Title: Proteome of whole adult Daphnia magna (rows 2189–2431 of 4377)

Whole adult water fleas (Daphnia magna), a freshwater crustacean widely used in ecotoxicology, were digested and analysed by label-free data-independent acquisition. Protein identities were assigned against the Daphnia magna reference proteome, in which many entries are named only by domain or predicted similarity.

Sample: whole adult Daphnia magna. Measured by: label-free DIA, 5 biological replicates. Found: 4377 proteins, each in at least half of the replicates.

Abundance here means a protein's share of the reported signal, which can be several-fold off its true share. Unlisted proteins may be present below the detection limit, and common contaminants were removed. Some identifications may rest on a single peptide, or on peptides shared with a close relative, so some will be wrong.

Tether containing UBX domain for GLUT4 (APZ42_024318): 35 ppm; Metalloendopeptidase (APZ42_015016): 35 ppm; Ig-like domain-containing protein (APZ42_032955): 35 ppm; Alpha-2-macroglobulin receptor-associated protein (APZ42_031293): 35 ppm; Carboxylic ester hydrolase (APZ42_030297): 35 ppm; CKLF MARVEL transmembrane domain-containing protein 4 (APZ42_013413): 35 ppm; Methylthioribose-1-phosphate isomerase (EOG090X08IP): 35 ppm; AP complex subunit sigma (APZ42_013654): 35 ppm; Alphabet (APZ42_019292): 35 ppm; Selenium-dependent glutathione peroxidase (SeGPx): 35 ppm; Protein transport Sec16A-like protein (APZ42_011545): 35 ppm; Epididymal secretory protein E1 (APZ42_013792): 35 ppm.
Inosine triphosphate pyrophosphatase (APZ42_011848): 35 ppm; Guanine nucleotide-binding protein G(I)/G(S)/G(O) subunit gamma-7 (APZ42_023446): 35 ppm; Uncharacterized protein (APZ42_017962): 35 ppm; Mitochondrial ribosomal protein L40 (APZ42_010925): 35 ppm; Uncharacterized protein (APZ42_024377): 35 ppm; Ras-related protein Rab-14 (APZ42_024781): 35 ppm; Tetraspanin (APZ42_029203): 35 ppm; Leucine-rich repeat neuronal protein (APZ42_034558): 35 ppm; 2,3-bisphosphoglycerate 3-phosphatase (APZ42_026927): 35 ppm; Membrane glycoprotein lig-1 (APZ42_021701): 35 ppm; DNA helicase (APZ42_034379): 35 ppm; Lap4 protein (APZ42_023820): 35 ppm.
Choline-phosphate cytidylyltransferase B (APZ42_011034): 35 ppm; Uncharacterized protein (APZ42_014922): 34 ppm; CCR4-NOT transcription complex subunit (APZ42_025064): 34 ppm; Transmembrane protease serine 9 (APZ42_017926): 34 ppm; Fibroblast growth factor receptor (APZ42_013457): 34 ppm; WW domain-containing oxidoreductase (APZ42_029468): 34 ppm; Trafficking protein particle complex subunit 5 (APZ42_012391): 34 ppm; OTU domain-containing protein 6B (APZ42_026403): 34 ppm; GTP cyclohydrolase 1 (APZ42_012034): 34 ppm; Zinc finger protein ZPR1 (EOG090X06TU): 34 ppm; Chymotrypsin-C (APZ42_018880): 34 ppm; Ferritin (APZ42_029162): 34 ppm.
deoxyhypusine synthase (EOG090X07TT): 34 ppm; Serine hydrolase 2-like protein (APZ42_011689): 34 ppm; Glucose-6-phosphate translocase (APZ42_030788): 34 ppm; AIG1-type G domain-containing protein (APZ42_007489): 34 ppm; Krueppel factor 4/sw-like protein (APZ42_030752): 34 ppm; Guanine nucleotide-binding protein 1 (APZ42_031072): 34 ppm; Guanine nucleotide-binding protein 3 (APZ42_033471): 34 ppm; Dynactin subunit 5 (APZ42_022576): 34 ppm; Density-regulated protein (APZ42_018838): 34 ppm; ATP-binding cassette sub-family A member (APZ42_019391): 34 ppm; Phosphotransferase (APZ42_012675): 34 ppm; Replication protein A 32 kDa subunit (APZ42_011418): 34 ppm.
Prostamide/prostaglandin F synthase (APZ42_019641): 34 ppm; EOG090X03UT (EOG090X03UT): 34 ppm; Putative cTAGE family member 5 (APZ42_017724): 34 ppm; Acyl-CoA dehydrogenase family member 11 (APZ42_015978): 34 ppm; Carbonic anhydrase (APZ42_022519): 34 ppm; CAAX prenyl protease (APZ42_034085): 34 ppm; Carboxylic ester hydrolase (APZ42_028196): 34 ppm; SUMO-activating enzyme subunit (APZ42_016755): 34 ppm; chitinase (APZ42_022328): 34 ppm; Ragulator complex protein LAMTOR2 (APZ42_018138): 34 ppm; 39S ribosomal protein L12 (APZ42_011259): 34 ppm; Uncharacterized protein (APZ42_018114): 34 ppm.
Inositol-1-monophosphatase (APZ42_011808): 34 ppm; Division abnormally delayed protein (APZ42_023094): 34 ppm; Transforming protein RhoA (APZ42_024670): 34 ppm; Uncharacterized protein (APZ42_011728): 34 ppm, found in 4 of 5; Membrane-associated phosphatidylinositol transfer protein (APZ42_022856): 33 ppm; Cral/trio domain-containing protein (APZ42_020061): 33 ppm; Uncharacterized protein (APZ42_034352): 33 ppm; Translocation protein SEC63 (APZ42_023953): 33 ppm; Protein SSUH2 (APZ42_023582): 33 ppm; Alpha-galactosidase (APZ42_032303): 33 ppm; FAS-associated factor 2-B (APZ42_022982): 33 ppm; Alpha-tocopherol transfer protein (APZ42_020066): 33 ppm.
Uncharacterized protein (APZ42_024320): 33 ppm, found in 4 of 5; Ras-related protein Rab-39B (APZ42_015118): 33 ppm; Dynamin-like 120 kDa protein, form S1 (APZ42_019439): 33 ppm; Cell cycle control protein 50A (APZ42_011674): 33 ppm; ATPase ASNA1 homolog (EOG090X08QZ): 33 ppm; Putative tRNA 2-thiocytidine biosynthesis protein ttcA (APZ42_017447): 33 ppm; Coiled-coil domain-containing protein (EOG090X0J63): 33 ppm; E3 UFM1-protein ligase 1 homolog (EOG090X0267): 33 ppm; Uridine phosphorylase 1 (APZ42_011252): 33 ppm; Growth hormone-inducible transmembrane protein (APZ42_033652): 33 ppm; ER membrane protein complex subunit 1 (APZ42_026290): 33 ppm; Cuticle protein (APZ42_014845): 33 ppm.
Nuclear pore membrane glycoprotein (APZ42_023435): 33 ppm; Sans fille-like protein (APZ42_022236): 33 ppm; Putative Cytoplasmic polyadenylation element-binding protein 1 (APZ42_033252): 33 ppm; Putative Complement component C1q receptor (APZ42_013401): 33 ppm; 5'-tyrosyl-DNA phosphodiesterase (APZ42_011389): 33 ppm; Enhancer of rudimentary homolog (APZ42_013212): 33 ppm; 1-alkyl-2-acetylglycerophosphocholine esterase (APZ42_023625): 33 ppm; 39S ribosomal protein L38 (APZ42_004048): 33 ppm; CWF19 protein 1 (APZ42_030801): 33 ppm; Caspase-1 (APZ42_020714): 33 ppm; Dystrobrevin alpha (APZ42_032601): 33 ppm; Exosome complex component RRP45 (APZ42_032645): 33 ppm.
Coiled-coil domain-containing protein 58 (APZ42_016162): 33 ppm; Epidermal retinol dehydrogenase (APZ42_019175): 33 ppm; Uncharacterized protein (APZ42_019238): 33 ppm; Enolase-phosphatase E1 (APZ42_029466): 33 ppm; Integrin beta (APZ42_030255): 32 ppm; Scavenger receptor class B member 1 (APZ42_025922): 32 ppm; Oxysterol-binding protein (APZ42_002982): 32 ppm; Proteasome activator complex subunit (APZ42_012142): 32 ppm; Palmitoyl-protein hydrolase 1 (APZ42_015143): 32 ppm; Methionine--tRNA ligase (APZ42_033982): 32 ppm; Vacuolar protein sorting-associated protein 28 homolog (APZ42_001740): 32 ppm; Uncharacterized protein (APZ42_012672): 32 ppm.
Fasciclin-3 (APZ42_004765): 32 ppm; Reticulon-4-interacting protein 1, mitochondrial (APZ42_033705): 32 ppm; UBC core domain-containing protein (APZ42_022190): 32 ppm; Fibronectin type-III domain-containing protein (APZ42_030888): 32 ppm; Eukaryotic translation initiation factor 2A (APZ42_021938): 32 ppm; Translation initiation factor eIF-2B subunit gamma (APZ42_023441): 32 ppm; Uncharacterized protein (APZ42_020645): 32 ppm; Low molecular weight phosphotyrosine protein phosphatase (APZ42_029539): 32 ppm; Chitin-binding type-2 domain-containing protein (APZ42_034059): 32 ppm; Protein DEK (APZ42_034247): 32 ppm; Beta-1,3-glucan-binding protein (APZ42_000466): 32 ppm; Phosphatidate phosphatase (APZ42_015220): 32 ppm.
Protein kinase C (APZ42_027371): 32 ppm; 60S ribosomal L3-like protein (APZ42_018032): 32 ppm; Calcium/calmodulin-dependent protein kinase kinase (APZ42_008228): 32 ppm; Uncharacterized protein (APZ42_023158): 32 ppm, found in 4 of 5; Putative Hrp65 protein (APZ42_019148): 32 ppm; Nuclear protein MDM1 (APZ42_026811): 32 ppm; Putative Ankyrin repeat domain-containing protein 61 (APZ42_033771): 32 ppm; Protein Sodium/potassium/calcium exchanger (APZ42_029727): 32 ppm; Pyridoxal 5'-phosphate synthase (APZ42_032142): 32 ppm; Putative Cytochrome P450 6a18 (APZ42_022560): 32 ppm; AP-3 complex subunit sigma-2 (APZ42_031704): 32 ppm; DOMON domain-containing protein (APZ42_024496): 32 ppm.
Apoptosis inhibitor (APZ42_026621): 32 ppm; Chorion peroxidase (APZ42_028702): 32 ppm; Adenylate cyclase (APZ42_001054): 32 ppm; Matrix-remodeling-associated protein 7 helical domain-containing protein (APZ42_026259): 32 ppm; Reticulon-4-interacting protein 1, mitochondrial (APZ42_011589): 32 ppm; Aminoacyl-tRNA hydrolase (APZ42_023351): 32 ppm; Charged multivesicular body protein 2A (APZ42_026035): 32 ppm; AarF domain-containing protein kinase 4 (APZ42_019192): 32 ppm; Uncharacterized protein (APZ42_015840): 32 ppm; StAR-related lipid transfer protein (APZ42_018748): 31 ppm; Uncharacterized protein (APZ42_018313): 31 ppm; Radical S-adenosyl methionine and flavodoxin domain-containing protein 1 (APZ42_029241): 31 ppm.
Gamma-interferon-inducible lysosomal thiol reductase (APZ42_011759): 31 ppm; Viral IAP-associated factor (APZ42_005081): 31 ppm; Cirhin (APZ42_024016): 31 ppm; Ribonucleoside-diphosphate reductase subunit M2 (APZ42_020561): 31 ppm; Epidermal growth factor receptor substrate 15 1-like protein (APZ42_022186): 31 ppm; DUF1279 domain-containing protein (APZ42_024199): 31 ppm; U6 snRNA-associated Sm-like protein LSm1 (LSM1): 31 ppm; RPB6 homolog (APZ42_017655): 31 ppm; Ancient ubiquitous protein 1 (APZ42_015087): 31 ppm; Acyl-CoA synthetase family member (APZ42_018615): 31 ppm; Putative Epoxide hydralase EPH1 protein (APZ42_021522): 31 ppm; Microtubule-associated protein (APZ42_011068): 31 ppm.
Diphosphomevalonate decarboxylase (APZ42_021140): 31 ppm; F-box/LRR-repeat protein 7 (APZ42_032781): 31 ppm; Putative Complement C1q tumor necrosis factor-related protein 2 (APZ42_028759): 31 ppm; Syntaxin-12 (APZ42_019868): 31 ppm; 39S ribosomal protein L27, mitochondrial (APZ42_024522): 31 ppm; Putative Peritrophic matrix protein (APZ42_018793): 31 ppm; Reverse transcriptase domain-containing protein (APZ42_027551): 31 ppm; Plasminogen receptor (KT) (APZ42_022870): 31 ppm; Myosin-2 (APZ42_014826): 31 ppm; Glucosyl/glucuronosyl transferases (APZ42_032450): 31 ppm; COesterase domain-containing protein (APZ42_018916): 31 ppm; Serine/threonine-protein kinase D3 (APZ42_033470): 31 ppm.
WD repeat-containing protein 36 (APZ42_032779): 31 ppm; Pleckstrin domain-containing family F member (APZ42_031018): 31 ppm; Gamma-glutamylcyclotransferase family protein (APZ42_018323): 31 ppm; GILT protein C02D5.2 (APZ42_013801): 31 ppm; Magnesium-dependent phosphatase (APZ42_017445): 31 ppm; Dynactin subunit (APZ42_030674): 31 ppm; Allantoinase (APZ42_024497): 31 ppm; Pre-mRNA-splicing factor RBM22 (EOG090X0770): 31 ppm; Angio-associated migratory cell protein (APZ42_020407): 31 ppm; Sarcosine dehydrogenase, mitochondrial (APZ42_027074): 31 ppm; Putative Canopy 3 protein (APZ42_011736): 31 ppm; Histone deacetylase (APZ42_012709): 30 ppm.
Muscleblind 1-like protein (APZ42_027383): 30 ppm; LA-related protein 1 (APZ42_011331): 30 ppm; Ribosome biogenesis protein BOP1 homolog (APZ42_022003): 30 ppm; Adenine phosphoribosyltransferase (APZ42_018792): 30 ppm; Uncharacterized protein (APZ42_013796): 30 ppm; Vitellogenin fused with superoxide dismutase (APZ42_008638): 30 ppm, found in 3 of 5; Peptidase S1 domain-containing protein (APZ42_030810): 30 ppm; Ribosome biogenesis protein WDR12 (APZ42_032025): 30 ppm; legumain (APZ42_016148): 30 ppm; Ribokinase (APZ42_024858): 30 ppm; Acyl-CoA synthetase family member (APZ42_018617): 30 ppm; Sec1 family domain-containing protein (APZ42_032780): 30 ppm.
Cuticle protein (APZ42_023130): 30 ppm, found in 3 of 5; Acyl-CoA synthetase family member 2, mitochondrial (APZ42_022371): 30 ppm; Putative Tetraspanin (APZ42_008509): 30 ppm; Ran GTPase-activating protein (APZ42_011039): 30 ppm; Serine/threonine-protein phosphatase (APZ42_026388): 30 ppm; FACT complex subunit (APZ42_011543): 30 ppm; Cuticle protein (APZ42_022623): 30 ppm, found in 3 of 5; Aurora kinase B (APZ42_015652): 30 ppm; Putative Huntingtin interacting protein 1 (APZ42_029329): 30 ppm; Uncharacterized protein (APZ42_015762): 30 ppm; Acidic mammalian chitinase (APZ42_012794): 30 ppm; Carboxypeptidase inhibitor (APZ42_019949): 30 ppm, found in 4 of 5.
Microsomal prostaglandin E synthase 2 (APZ42_023164): 30 ppm; Protein jagunal (APZ42_033981): 30 ppm; WD repeat-containing protein 61 (APZ42_029902): 30 ppm; Cral/trio domain-containing protein (APZ42_015791): 30 ppm; Multiple coagulation factor deficiency protein 2 (APZ42_011483): 30 ppm; ER membrane protein complex subunit 3 (EOG090X0B72): 29 ppm; Uncharacterized protein (APZ42_018594): 29 ppm; Ubiquitin-conjugating enzyme E2 R1 (APZ42_015787): 29 ppm; Cullin-5 (APZ42_017914): 29 ppm; Cytochrome p450 (APZ42_027005): 29 ppm; MFS_1_like domain-containing protein (APZ42_030298): 29 ppm; Putative Tetratricopeptide repeat protein (APZ42_027264): 29 ppm.
Non-specific serine/threonine protein kinase (APZ42_014946): 29 ppm; Protocadherin-16/sw-like protein (APZ42_013118): 29 ppm; Golgin subfamily A member (APZ42_011463): 29 ppm; Nuclear pore complex protein Nup96 (APZ42_022227): 29 ppm; Uncharacterized protein (APZ42_003182): 29 ppm; 28S ribosomal protein S30, mitochondrial (APZ42_028688): 29 ppm; Carboxypeptidase PM20D1.2 (APZ42_030755): 29 ppm; ATP-dependent Clp protease ATP-binding subunit clpX, mitochondrial-like protein (APZ42_026727): 29 ppm; Putative 3-keto-steroid reductase (APZ42_017017): 29 ppm; Thymidine phosphorylase (APZ42_017027): 29 ppm; Nucleoprotein TPR (APZ42_017958): 29 ppm; Heat shock 70 kDa protein 14 (APZ42_027039): 29 ppm.
Enoyl-CoA delta isomerase 2, mitochondrial (APZ42_016773): 29 ppm; Leucine-rich repeat flightless-interacting protein (APZ42_024969): 29 ppm; Dystrophin-like protein (APZ42_032597): 29 ppm; Uncharacterized protein (APZ42_028465): 29 ppm, found in 4 of 5; Kinesin-like protein (APZ42_030251): 29 ppm; Neutral ceramidase (APZ42_032179): 29 ppm; Putative 4-coumarate--CoA ligase 3 (APZ42_033014): 29 ppm; Licorne (APZ42_007793): 29 ppm; Lipase maturation factor (APZ42_023122): 29 ppm; Fatty-acid amide hydrolase (APZ42_013397): 29 ppm; RNA polymerase II-associated 3-like protein (APZ42_018306): 29 ppm; Vacuolar protein sorting-associated protein 13A (APZ42_031727): 29 ppm.
SUMO-conjugating enzyme UBC9 (APZ42_026730): 29 ppm; 2,3-bisphosphoglycerate 3-phosphatase (APZ42_021130): 29 ppm; Epithelial splicing regulatory protein (APZ42_033833): 29 ppm.